== Homo sapiens HMGB1P1 High mobility group protein B1-like 1 ==

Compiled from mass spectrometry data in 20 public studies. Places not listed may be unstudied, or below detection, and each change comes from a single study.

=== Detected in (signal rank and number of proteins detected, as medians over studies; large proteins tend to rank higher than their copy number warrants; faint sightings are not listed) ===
* ventricular zone — rank 65 of 2600 (1 study)
* cortical plate — rank 76 of 2600 (1 study)
* AGS cells — rank 160 of 5200 (2 studies, 150 to 180)
* ACH-3P cells — rank 120 of 2600 (1 study)
* OCI cells — rank 130 of 2900 (1 study)
* spleen — rank 190 of 3200 (1 study)
* medulloblastoma — rank 350 of 7200 (1 study)
* aortic smooth muscle cells — rank 500 of 5300 (1 study)
* C-33 A cells — rank 310 of 1400 (1 study)
* neuroepithelial stem cells — rank 500 of 3200 (1 study)
* differentiated neurons — rank 520 of 3200 (1 study)
* glioblastoma primary cells — rank 700 of 3200 (1 study)
* urinary bladder — rank 700 of 3100 (2 studies, 570 to 830)
* thyroid — rank 700 of 1900 (1 study)
* Caki-1 cells — rank 1000 of 2200 (1 study)
* 786-O cells — rank 880 of 1600 (1 study)
* decidua — rank 960 of 1900 (1 study)

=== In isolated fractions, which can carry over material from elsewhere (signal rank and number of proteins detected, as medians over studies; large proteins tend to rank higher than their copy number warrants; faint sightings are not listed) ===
* Man-13 embryonic stem cells, culture medium — rank 110 of 2300 (1 study)
* MDA-MB-231 cells, extracellular vesicles — rank 450 of 2000 (1 study)

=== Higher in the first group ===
* iPSC 201B7 vs parental dermal fibroblasts — human induced pluripotent stem cells 201B7 vs human dermal fibroblasts HDF1388 in culture — quantified only in iPSC (n=3)

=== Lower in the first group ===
* palbociclib 6 days vs 2 days — human RPE1 cells arrested in G1 with palbociclib — 1.6x (n=3)
* palbociclib alone (enlarged) vs palbociclib plus Torin1 for 6 days — human RPE1 cells arrested in G1 with palbociclib — 1.6x (n=3)
* enlarged cells vs contact-inhibited cells, both in palbociclib for 6 days — human RPE1 cells arrested in G1 with palbociclib — 1.6x (n=3)

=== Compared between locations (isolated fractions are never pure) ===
* MCF-7 vs HEK293 cells — Homo sapiens — 2.3x higher (n=3)